guaB – Inosine-5'-monophosphate dehydrogenase, Bacillus subtilis [P21879]

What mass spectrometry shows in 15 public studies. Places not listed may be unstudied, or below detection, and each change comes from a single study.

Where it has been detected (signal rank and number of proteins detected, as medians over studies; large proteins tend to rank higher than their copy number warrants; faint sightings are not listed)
  pellicle biofilm  rank 42 of 2500 (1 study)
  cultured cells  rank 48 of 1600 (9 studies, middle half 32 to 65)
  spores  rank 74 of 1500 (2 studies, 29 to 120)
  spores and germinating cells  rank 85 of 1500 (1 study)

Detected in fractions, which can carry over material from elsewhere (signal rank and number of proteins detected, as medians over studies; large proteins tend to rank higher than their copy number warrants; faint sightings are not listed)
  cultured cells, culture medium  rank 18 of 120 (1 study)
  cultured cells, cytosol  rank 50 of 930 (2 studies, 22 to 78)
  cultured cells, soluble fraction  rank 120 of 1700 (1 study)